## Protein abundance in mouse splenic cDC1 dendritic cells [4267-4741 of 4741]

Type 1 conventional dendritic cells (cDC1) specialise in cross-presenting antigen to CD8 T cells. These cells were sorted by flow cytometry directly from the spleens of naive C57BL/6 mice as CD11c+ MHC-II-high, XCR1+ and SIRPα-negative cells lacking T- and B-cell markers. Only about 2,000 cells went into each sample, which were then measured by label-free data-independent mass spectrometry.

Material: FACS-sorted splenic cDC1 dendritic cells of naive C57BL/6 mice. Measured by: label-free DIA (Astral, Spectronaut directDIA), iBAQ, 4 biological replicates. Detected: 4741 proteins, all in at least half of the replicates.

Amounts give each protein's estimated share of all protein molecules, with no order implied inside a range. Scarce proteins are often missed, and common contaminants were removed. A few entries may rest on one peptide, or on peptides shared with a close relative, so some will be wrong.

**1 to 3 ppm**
- Abcb10
- Abcb8
- Abcd3
- Acot11
- Acta1
- Acy1
- Acyp2
- Adgre1
- Agap3
- Agl
- Agpat5
- Ahr
- Akap10
- Akap12
- Akt1s1
- Alg1
- Als2
- Ap3m2
- Ap4s1
- Ap5m1
- Ap5z1
- Apoa1
- Arfgef2
- Arhgap22
- Armh3
- Arsa
- Atp2c1
- Atr
- Atxn2
- Bag2
- Bsdc1
- Btd
- Caap1
- Calhm6
- Ccdc71l
- Ccdc97
- Ccl6
- Cd2
- Cd244
- Cdc123
- Cdca7l
- Cdk19
- Cenph
- Cep135
- Cep250
- Cep41
- Ces1c
- Chd7
- Chm
- Cic
- Clca3a1
- Clpb
- Cluh
- Cnot8
- Cox17
- Cpe
- Cpped1
- Cradd
- Crtc1
- Csgalnact2
- Csnk1g1
- Ctdsp1
- Cyb561d2
- Cyp4f14
- Cyp51a1
- Cytip
- Dcun1d5
- Ddx59
- Dennd6a
- Dgka
- Dicer1
- Dnaaf5
- Dnajb12
- Dnajc16
- Dnmbp
- Dock1
- Dolpp1
- Ears2
- Eif4e3
- Eif4enif1
- Ell
- Emb
- Emc3
- Entpd5
- Eogt
- Epdr1
- Epm2aip1
- Eppk1
- Eral1
- Fah
- Fam98a
- Fanci
- Fbxo38
- Fcgr1
- Fcho1
- Fhl1
- Fhl3
- Fn1
- FRRS1
- Gcc1
- Gid4
- Glmn
- Golt1b
- Gpatch1
- Gstt1
- Gtf2h2
- H2-Q8
- Haus3
- Haus4
- Helz2
- Higd1a
- Hmgcs1
- Hycc1
- Inpp4a
- Inppl1
- Irf1
- Itga1
- Itgav
- Jaml
- Jmjd1c
- Kat6a
- Kcmf1
- Kdm1b
- Kdm2b
- Klc3
- Klhl9
- Knop1
- Kntc1
- Kyat1
- Lig4
- Limk2
- Lpcat4
- Lrg1
- Lsg1
- Map3k3
- Map3k5
- Map4k2
- Map4k4
- Mcm3ap
- Mcpt4
- Meak7
- Med15
- Med20
- Mef2c
- Mfsd5
- Mindy2
- Mipep
- Mkln1
- Mkrn2
- Morc2a
- Mroh1
- Mrpl32
- Mrpl50
- Mrtfb
- Msl2
- Msto1
- Myo6
- Naa30
- Nbas
- Nbn
- Nckap1
- Ncoa6
- Ncoa7
- Neil1
- Neu1
- Nfrkb
- Nhlrc3
- Nid1
- Nin
- Nkap
- Nktr
- Nlrx1
- Nme7
- Nsmce1
- Nsun5
- Oas3
- Orc2
- Orc4
- P18525, Ig heavy chain V region 5-84
- P2rx7
- Pank2
- Pank4
- Parl
- Pars2
- Paxip1
- Pbxip1
- Pcnt
- Phyh
- Plcg1
- Plcl2
- Pnkd
- Polr1d
- Polr2m
- Polr3a
- Polr3b
- Polr3d
- Ppl
- Ppm1d
- Prdm10
- Prdm2
- Prkag2
- Prkch
- Prkdc
- Ptar1
- Ptdss1
- Ptgis
- Q3U6N9, UPF0488 protein C8orf33 homolog
- Rab11a
- Rabac1
- Rad17
- Rasa2
- Rbl1
- Rcbtb1
- Rmdn3
- Rnf220
- Rusf1
- Sdf4
- Sdhaf1
- Sdhaf4
- Sec24a
- Secisbp2
- Senp1
- Serpina3m
- Sh2d3c
- Siglec12
- Sin3b
- Slc12a6
- Slc27a4
- Slc2a1
- Slc30a5
- Slc35a3
- Slc43a2
- Slc7a5
- Slc9a7
- Slfn9
- Smarcad1
- Smcr8
- Smg1
- Smg8
- Snx30
- Sorbs2
- Spen
- Spg7
- Sphk2
- Spns1
- Spryd7
- Stab2
- Stam
- Sun1
- Taok1
- Tars3
- Tasor
- Tbc1d2b
- Tbc1d9
- Tbck
- Tdp1
- Tdp2
- Tent4b
- Tfdp1
- Tgfbrap1
- Thada
- Timmdc1
- Tjp2
- Tk1
- Tlk1
- Tlr13
- Tmem120a
- Tmem209
- Tmf1
- Tnip1
- Topbp1
- Tpmt
- Traf6
- Trappc10
- Trim34a
- Trip4
- Trmt10a
- Tspan13
- Tspan14
- Ttc7a
- Ube2j2
- Ulk3
- Urb2
- Urod
- Usp38
- Uxt
- Vps37b
- Wars2
- Wasl
- Wwp2
- Xpc
- Xxylt1
- Yars2
- Zc3h12a
- Zfp41
- Zfyve1
- Zfyve26
- Znf516

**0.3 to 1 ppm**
- Abhd4
- Adam17
- Adam8
- Adcy7
- Adgb
- Akap11
- Aldh1a1
- Angel2
- Ankrd17
- Ap4e1
- Arfip2
- Arhgap12
- Arhgef18
- Atp11c
- Atxn1l
- Axl
- Baz2b
- Bcas3
- Brwd3
- C2cd2l
- C2cd5
- Cacul1
- Ccnh
- Cd5l
- Cep131
- Cep192
- Cip2a
- Cln8
- Coq8b
- Cttnbp2nl
- Ddx19b
- Dennd4a
- Dhrs13
- Dhx34
- Dhx40
- Dipk2a
- Dis3l
- Dnaaf10
- Dock4
- Dph1
- Dpp8
- Eif2ak3
- Epb42
- Evi2a
- Faah
- Foxo1
- Gba2
- Gna15
- Golga4
- Gon4l
- Gosr1
- Hacd2
- Heatr5a
- Hectd4
- Hira
- Ints2
- Itga5
- Itgb2l
- Kansl1
- Kat6b
- Kdm5a
- Khnyn
- Kif21b
- Kmt2b
- Kmt2d
- Lamb1
- Lamb2
- Lamc1
- Lars2
- Llgl1
- Lmtk2
- Lsm10
- Mars2
- Mcrs1
- Mdm1
- Mfn1
- Mga
- Mlkl
- Mtcl2
- Nkrf
- Nsun6
- Osbpl3
- P2ry14
- Patz1
- Peak1
- Pigb
- Plod3
- Pls1
- Plxna1
- Poglut3
- Pole2
- Ppp2r2d
- Prkce
- Prkci
- Prmt7
- Prr14
- Pygo2
- Q8BGC1, UPF0489 protein C5orf22 homolog
- Q9CYI0, Protein Njmu-R1
- Qrsl1
- Rad54l2
- Rad9a
- Rasal1
- Rb1
- Rbl2
- Rbm45
- Rnf146
- Rnf214
- Samd1
- Serpinc1
- Sh3kbp1
- Sirt1
- Slc4a7
- Slc9a1
- Smpd3
- Sos1
- Spg11
- Sppl2a
- Stat4
- Susd2
- Syne2
- Syvn1
- Taf2
- Taf3
- Tagln
- Tarbp2
- Tbc1d8b
- Tbrg1
- Tcn2
- Tep1
- Themis
- Tmem260
- Tns1
- Traf5
- Tst
- Ttc39b
- Ttf2
- Ttn
- Tubb2b
- Tyw3
- Ube3b
- Ubqln4
- Uri1
- Usp13
- Vars2
- Xpa
- Ythdc2
- Zbtb33
- Zc3h3
- Zfc3h1
- Znf263

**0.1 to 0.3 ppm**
- Ankrd27
- Ankzf1
- Arhgap11a
- Brpf3
- Btbd9
- Dgke
- Lrif1
- Man2a2
- Map3k1
- Mcur1
- Mug1
- Notch2
- Pak4
- Phf12
- Pik3r2
- Ppp1r12b
- Prodh
- Prr12
- Rb1cc1
- Samtor
- Serpinb10
- Slc15a3
- Znf687

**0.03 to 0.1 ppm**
- Abcc4
- Nsd1
- Znf106